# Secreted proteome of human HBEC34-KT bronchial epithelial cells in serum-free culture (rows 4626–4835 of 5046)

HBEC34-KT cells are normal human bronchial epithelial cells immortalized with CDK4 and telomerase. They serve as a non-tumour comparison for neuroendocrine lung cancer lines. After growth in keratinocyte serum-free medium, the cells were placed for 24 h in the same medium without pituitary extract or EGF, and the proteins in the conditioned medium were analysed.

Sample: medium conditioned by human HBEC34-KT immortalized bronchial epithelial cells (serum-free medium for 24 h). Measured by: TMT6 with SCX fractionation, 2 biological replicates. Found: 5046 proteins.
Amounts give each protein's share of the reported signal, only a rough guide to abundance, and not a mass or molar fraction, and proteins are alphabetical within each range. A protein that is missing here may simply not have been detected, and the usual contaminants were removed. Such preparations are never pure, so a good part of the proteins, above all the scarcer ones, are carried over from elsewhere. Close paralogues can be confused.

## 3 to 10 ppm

| gene | protein name | known location |
| --- | --- | --- |
| AIF1L | Allograft inflammatory factor 1-like | cytoplasm and cytoskeleton |
| ANAPC10 | Anaphase-promoting complex subunit 10 |  |
| ANAPC4 | Anaphase-promoting complex subunit 4 | nucleus |
| ANKLE2 | Ankyrin repeat and LEM domain-containing protein 2 | endoplasmic reticulum |
| APAF1 | Apoptotic protease-activating factor 1 | cytoplasm |
| ARG2 | Arginase-2, mitochondrial | mitochondrion |
| ARHGEF39 | Rho guanine nucleotide exchange factor 39 | cell membrane |
| ARMC10 | Armadillo repeat-containing protein 10 | endoplasmic reticulum and mitochondrion |
| ATAD5 | ATPase family AAA domain-containing protein 5 | nucleus |
| ATP5MC2 | ATP synthase F(0) complex subunit C2, mitochondrial | mitochondrion |
| ATP5MJ | ATP synthase F(0) complex subunit j, mitochondrial | mitochondrion |
| ATP9A | Probable phospholipid-transporting ATPase IIA | early endosome membrane and recycling endosome membrane |
| BCL7A | B-cell CLL/lymphoma 7 protein family member A |  |
| BDH1 | D-beta-hydroxybutyrate dehydrogenase, mitochondrial | mitochondrion |
| BICD1 | Protein bicaudal D homolog 1 | Golgi |
| BID | BH3-interacting domain death agonist | cytoplasm and mitochondrion |
| BNIP2 | BCL2/adenovirus E1B 19 kDa protein-interacting protein 2 | cytoplasm and perinuclear region |
| BPHL | Serine hydrolase BPHL | mitochondrion |
| BRD8 | Bromodomain-containing protein 8 | nucleus |
| BUD23 | 18S rRNA (guanine-N(7))-methyltransferase | nucleus and nucleoplasm |
| C1orf174 | UPF0688 protein C1orf174 | nucleus |
| C9orf78 | Splicing factor C9orf78 | nucleus and chromosome |
| CADM3 | Cell adhesion molecule 3 | cell membrane and cell junction |
| CCDC117 | Coiled-coil domain-containing protein 117 | cytoplasm and cytoskeleton |
| CCDC12 | Coiled-coil domain-containing protein 12 |  |
| CCDC97 | Coiled-coil domain-containing protein 97 | nucleus |
| CD276 | CD276 antigen | membrane |
| CDCA8 | Borealin | nucleus and nucleolus |
| CDH7 | Cadherin-7 | cell membrane |
| CEBPZ | CCAAT/enhancer-binding protein zeta | nucleus |
| CEP43 | Centrosomal protein 43 | cytoplasm and cytoskeleton |
| CGGBP1 | CGG triplet repeat-binding protein 1 | nucleus |
| CHAC2 | Glutathione-specific gamma-glutamylcyclotransferase 2 | cytoplasm and cytosol |
| CHDH | Choline dehydrogenase, mitochondrial | mitochondrion |
| CHLSN | Protein cholesin | secreted |
| CHP1 | Calcineurin B homologous protein 1 | nucleus and cytoplasm |
| CHURC1 | Protein Churchill |  |
| CLPTM1L | Lipid scramblase CLPTM1L | endoplasmic reticulum |
| CSPG4 | Chondroitin sulfate proteoglycan 4 | cell membrane and apical cell membrane |
| CTDSPL2 | CTD small phosphatase-like protein 2 |  |
| CYB5R2 | NADH-cytochrome b5 reductase 2 |  |
| CYHR1 | CYHR1_HUMAN Cysteine and histidine-rich protein 1 |  |
| DCAF10 | DDB1- and CUL4-associated factor 10 |  |
| DDHD2 | Triacylglycerol hydrolase DDHD2 | cytoplasm and cytosol |
| DEPTOR | DEP domain-containing mTOR-interacting protein | lysosome |
| DNAH7 | Dynein axonemal heavy chain 7 | cytoplasm and cytoskeleton |
| DNAJB12 | DnaJ homolog subfamily B member 12 | endoplasmic reticulum and nucleus |
| DNMBP | Dynamin-binding protein | cytoplasm and Golgi |
| DUS3L | tRNA-dihydrouridine(47) synthase [NAD(P)(+)]-like |  |
| EAPP | E2F-associated phosphoprotein | cytoplasm and nucleus |
| EEF2K | Eukaryotic elongation factor 2 kinase |  |
| ELAC1 | Zinc phosphodiesterase ELAC protein 1 | cytoplasm and cytosol |
| ELAPOR2 | Endosome/lysosome-associated apoptosis and autophagy regulator family member 2 | cell membrane |
| ELL | RNA polymerase II elongation factor ELL | nucleus and cajal body |
| ELOF1 | Transcription elongation factor 1 homolog | nucleus and chromosome |
| FAIM | Fas apoptotic inhibitory molecule 1 | cytoplasm |
| FAM169A | Soluble lamin-associated protein of 75 kDa | nucleus |
| FAM200C | Protein FAM200C |  |
| FAM76A | Protein FAM76A |  |
| FANCD2 | Fanconi anemia group D2 protein | nucleus |
| FBXO3 | F-box only protein 3 | nucleus |
| GAGE2A | G antigen 2A |  |
| GCC1 | GRIP and coiled-coil domain-containing protein 1 | cytoplasm and Golgi |
| GDAP1L1 | Ganglioside-induced differentiation-associated protein 1-like 1 |  |
| GEMIN4 | Gem-associated protein 4 | cytoplasm and nucleus |
| GEMIN6 | Gem-associated protein 6 | nucleus and nucleoplasm |
| GGACT | Gamma-glutamylaminecyclotransferase |  |
| GINS4 | DNA replication complex GINS protein SLD5 | nucleus and chromosome |
| GK | Glycerol kinase | mitochondrion and nucleus |
| GNPNAT1 | Glucosamine 6-phosphate N-acetyltransferase | Golgi and endosome membrane |
| GOLT1B | Vesicle transport protein GOT1B | Golgi |
| GTPBP10 | GTP-binding protein 10 | nucleus and nucleolus |
| GTSE1 | G2 and S phase-expressed protein 1 | cytoplasm and cytoskeleton |
| H3C15 | Histone H3.2 | nucleus and chromosome |
| HAUS3 | HAUS augmin-like complex subunit 3 | cytoplasm and cytoskeleton |
| HAUS6 | HAUS augmin-like complex subunit 6 | cytoplasm and cytoskeleton |
| HEATR6 | HEAT repeat-containing protein 6 |  |
| HSD17B7 | 3-keto-steroid reductase/17-beta-hydroxysteroid dehydrogenase 7 | endoplasmic reticulum |
| HTATIP2 | Protein HTATIP2 | cytoplasm |
| IFT74 | Intraflagellar transport protein 74 homolog | cell projection and cilium |
| IGSF10 | Immunoglobulin superfamily member 10 | secreted |
| IKBKG | NF-kappa-B essential modulator | cytoplasm and nucleus |
| INTS11 | Integrator complex subunit 11 | nucleus and cytoplasm |
| INTS3 | Integrator complex subunit 3 | nucleus and cytoplasm |
| IQCB1 | IQ calmodulin-binding motif-containing protein 1 | cytoplasm and cytoskeleton |
| KCNAB2 | Voltage-gated potassium channel subunit beta-2 | cytoplasm and membrane |
| KDELR2 | ER lumen protein-retaining receptor 2 | endoplasmic reticulum and Golgi |
| KDM4B | Lysine-specific demethylase 4B | nucleus |
| LANCL2 | LanC-like protein 2 | nucleus and cytoplasm |
| LCOR | Ligand-dependent corepressor | nucleus |
| LIN7C | Protein lin-7 homolog C | cell membrane and basolateral cell membrane |
| LRIF1 | Ligand-dependent nuclear receptor-interacting factor 1 | chromosome and nucleus |
| LRRC8A | Volume-regulated anion channel subunit LRRC8A | cell membrane and lysosome |
| LRSAM1 | E3 ubiquitin-protein ligase LRSAM1 | cytoplasm |
| LSG1 | Large subunit GTPase 1 homolog | cytoplasm and endoplasmic reticulum |
| LSM4 | U6 snRNA-associated Sm-like protein LSm4 | nucleus |
| MAGED1 | Melanoma-associated antigen D1 | cytoplasm and cell membrane |
| MAPKAPK2 | MAP kinase-activated protein kinase 2 | cytoplasm and nucleus |
| MDP1 | Magnesium-dependent phosphatase 1 |  |
| MED17 | Mediator of RNA polymerase II transcription subunit 17 | nucleus |
| MED8 | Mediator of RNA polymerase II transcription subunit 8 | nucleus |
| MMTAG2 | Multiple myeloma tumor-associated protein 2 |  |
| MRPL28 | Large ribosomal subunit protein bL28m | mitochondrion |
| MRPS12 | Small ribosomal subunit protein uS12m | mitochondrion |
| MSTO1 | Protein misato homolog 1 | mitochondrion and cytoplasm |
| MT-ATP8 | ATP synthase F(0) complex subunit 8 | mitochondrion |
| MTARC1 | Mitochondrial amidoxime-reducing component 1 | mitochondrion and membrane |
| MTMR12 | Myotubularin-related protein 12 | cytoplasm and sarcoplasmic reticulum |
| MTMR7 | Phosphatidylinositol-3-phosphate phosphatase MTMR7 | cytoplasm and endomembrane system |
| MTPAP | Poly(A) RNA polymerase, mitochondrial | cytoplasm and mitochondrion |
| MTX1 | Metaxin-1 | membrane and mitochondrion |
| MVB12B | Multivesicular body subunit 12B | endosome and late endosome membrane |
| NDRG4 | Protein NDRG4 | cytoplasm and cytosol |
| NDUFA5 | NADH dehydrogenase [ubiquinone] 1 alpha subcomplex subunit 5 | mitochondrion |
| NDUFB6 | NADH dehydrogenase [ubiquinone] 1 beta subcomplex subunit 6 | mitochondrion |
| NKAP | NF-kappa-B-activating protein | nucleus |
| NKTR | NK-tumor recognition protein | cell membrane |
| NOC4L | Nucleolar complex protein 4 homolog | nucleus and nucleolus |
| NOTCH1 | Neurogenic locus notch homolog protein 1 | cell membrane and late endosome membrane |
| NR2F2 | COUP transcription factor 2 | nucleus |
| NSL1 | Kinetochore-associated protein NSL1 homolog | nucleus and chromosome |
| NSMCE2 | E3 SUMO-protein ligase NSE2 | nucleus and chromosome |
| NT5C | 5'(3')-deoxyribonucleotidase, cytosolic type | cytoplasm |
| NUBP2 | Cytosolic Fe-S cluster assembly factor NUBP2 | nucleus and cytoplasm |
| NUDT16 | U8 snoRNA-decapping enzyme | nucleus and nucleoplasm |
| PACS2 | Phosphofurin acidic cluster sorting protein 2 | endoplasmic reticulum and mitochondrion |
| PDCD2 | Programmed cell death protein 2 | nucleus |
| PDE2A | cGMP-dependent 3',5'-cyclic phosphodiesterase | cell membrane and mitochondrion |
| PDPR | Pyruvate dehydrogenase phosphatase regulatory subunit, mitochondrial | mitochondrion |
| PHF21A | PHD finger protein 21A | nucleus |
| PIK3R2 | Phosphatidylinositol 3-kinase regulatory subunit beta |  |
| PIMREG | Protein PIMREG | nucleus and nucleolus |
| POLE | DNA polymerase epsilon catalytic subunit A | nucleus |
| POLRMT | DNA-directed RNA polymerase, mitochondrial | mitochondrion |
| PPP1R9B | Neurabin-2 | cytoplasm and cytoskeleton |
| PRKCB | Protein kinase C beta type | cytoplasm and nucleus |
| PSD3 | PH and SEC7 domain-containing protein 3 | cell membrane and cell projection |
| PTTG1IP | Pituitary tumor-transforming gene 1 protein-interacting protein | membrane and cytoplasm |
| PYROXD1 | Pyridine nucleotide-disulfide oxidoreductase domain-containing protein 1 | nucleus and cytoplasm |
| RAB34 | Ras-related protein Rab-34 | cytoplasm and Golgi |
| RAB6B | Ras-related protein Rab-6B | Golgi and endoplasmic reticulum |
| RAD1 | Cell cycle checkpoint protein RAD1 | nucleus |
| RAD9A | Cell cycle checkpoint control protein RAD9A | nucleus |
| RBM15B | Putative RNA-binding protein 15B | nucleus and nucleoplasm |
| RBM33 | RNA-binding protein 33 | nucleus and cytoplasm |
| RHBDD2 | Rhomboid domain-containing protein 2 | Golgi |
| RIOK3 | Serine/threonine-protein kinase RIO3 | cytoplasm |
| ROR2 | Tyrosine-protein kinase transmembrane receptor ROR2 | cell membrane |
| RPL39 | Large ribosomal subunit protein eL39 | cytoplasm |
| SEMA3G | Semaphorin-3G | secreted |
| SETD1A | Histone-lysine N-methyltransferase SETD1A | nucleus and chromosome |
| SIRT5 | NAD-dependent protein deacylase sirtuin-5, mitochondrial | mitochondrion and cytoplasm |
| SLC27A4 | Long-chain fatty acid transport protein 4 | endoplasmic reticulum |
| SLC30A9 | Proton-coupled zinc antiporter SLC30A9, mitochondrial | mitochondrion and nucleus |
| SLC8A2 | Sodium/calcium exchanger 2 | cell membrane and basolateral cell membrane |
| SLF1 | SMC5-SMC6 complex localization factor protein 1 | nucleus and cytoplasm |
| SLU7 | Pre-mRNA-splicing factor SLU7 | nucleus and cytoplasm |
| SMPD3 | Sphingomyelin phosphodiesterase 3 | Golgi and cell membrane |
| SNTA1 | Alpha-1-syntrophin | cell membrane and sarcolemma |
| SORBS1 | Sorbin and SH3 domain-containing protein 1 | cell junction and adherens junction |
| SP3 | Transcription factor Sp3 | nucleus and pml body |
| SPART | Spartin | cytoplasm and midbody |
| SQLE | Squalene monooxygenase | microsome membrane and endoplasmic reticulum |
| SRGAP3 | SLIT-ROBO Rho GTPase-activating protein 3 |  |
| SS18L1 | Calcium-responsive transactivator | nucleus and chromosome |
| STARD7 | StAR-related lipid transfer protein 7, mitochondrial | mitochondrion |
| SURF2 | Surfeit locus protein 2 |  |
| SUSD2 | Sushi domain-containing protein 2 | cell membrane |
| SV2A | Synaptic vesicle glycoprotein 2A | presynapse and cytoplasmic vesicle |
| TAB2 | TGF-beta-activated kinase 1 and MAP3K7-binding protein 2 | membrane and endosome membrane |
| TACC1 | Transforming acidic coiled-coil-containing protein 1 | cytoplasm and nucleus |
| TACO1 | Translational activator of cytochrome c oxidase 1 | mitochondrion |
| TAF4 | Transcription initiation factor TFIID subunit 4 | nucleus |
| TBPL2 | TATA box-binding protein-like 2 | cytoplasm and nucleus |
| TFAP4 | Transcription factor AP-4 | nucleus |
| TFPI2 | Tissue factor pathway inhibitor 2 | secreted |
| TIPIN | TIMELESS-interacting protein | cytoplasm and nucleus |
| TMEM263 | Transmembrane protein 263 | membrane |
| TMEM41A | Transmembrane protein 41A | membrane |
| TMEM87A | Transmembrane protein 87A | cell membrane and Golgi |
| TMTC3 | Protein O-mannosyl-transferase TMTC3 | membrane and endoplasmic reticulum |
| TP73 | Tumor protein p73 | nucleus and cytoplasm |
| TRAPPC11 | Trafficking protein particle complex subunit 11 | Golgi |
| TRAPPC5 | Trafficking protein particle complex subunit 5 | Golgi and endoplasmic reticulum |
| TRIM65 | E3 ubiquitin-protein ligase TRIM65 | cytoplasm |
| TRMU | Mitochondrial tRNA-specific 2-thiouridylase 1 | mitochondrion |
| TRPT1 | tRNA 2'-phosphotransferase 1 |  |
| TSTD1 | Thiosulfate:glutathione sulfurtransferase | cytoplasm and perinuclear region |
| TTC9 | Tetratricopeptide repeat protein 9A |  |
| TTI1 | TELO2-interacting protein 1 homolog | cytoplasm |
| UBE2A | Ubiquitin-conjugating enzyme E2 A | late endosome and lysosome |
| UBE2S | Ubiquitin-conjugating enzyme E2 S |  |
| UQCRQ | Cytochrome b-c1 complex subunit 8 | mitochondrion |
| URB2 | Unhealthy ribosome biogenesis protein 2 homolog | nucleus and nucleolus |
| USP16 | Ubiquitin carboxyl-terminal hydrolase 16 | nucleus and cytoplasm |
| USP22 | Ubiquitin carboxyl-terminal hydrolase 22 | nucleus and cytoplasm |
| UTP6 | U3 small nucleolar RNA-associated protein 6 homolog | nucleus and nucleolus |
| VAMP3 | Vesicle-associated membrane protein 3 | early endosome membrane and recycling endosome membrane |
| WASF3 | Actin-binding protein WASF3 | cytoplasm and cytoskeleton |
| WEE1 | Wee1-like protein kinase | nucleus |
| WFIKKN2 | WAP, Kazal, immunoglobulin, Kunitz and NTR domain-containing protein 2 | secreted |
| WIZ | Protein Wiz | nucleus |
| WWP2 | NEDD4-like E3 ubiquitin-protein ligase WWP2 | nucleus |
| YIPF4 | Protein YIPF4 | Golgi |
| ZDHHC5 | Palmitoyltransferase ZDHHC5 | cell membrane and synapse |
| ZNF460 | Zinc finger protein 460 | nucleus |
| ZNF512B | Zinc finger protein 512B | nucleus |
| ZNF574 | Zinc finger protein 574 | nucleus |
| ZNF787 | Zinc finger protein 787 | nucleus |
| ZNHIT6 | Box C/D snoRNA protein 1 |  |